rimoc1 (RAB7A-interacting MON1-CCZ1 complex subunit 1), Danio rerio

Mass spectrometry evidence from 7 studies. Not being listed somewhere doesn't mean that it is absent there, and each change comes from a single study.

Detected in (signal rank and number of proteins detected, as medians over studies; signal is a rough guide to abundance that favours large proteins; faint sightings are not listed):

- retina [rank 450 of 1300 (1 study)]
- larval trunk [rank 1100 of 5700 (1 study)]
- sperm [rank 2000 of 4700 (1 study)]
- larva [rank 2400 of 6000 (1 study)]
- atrium [rank 3200 of 5300 (1 study)]
- ventricle [rank 3300 of 5000 (1 study)]
- PAC2 cells [rank 4000 of 6400 (1 study)]
- embryo [rank 4700 of 7700 (1 study)]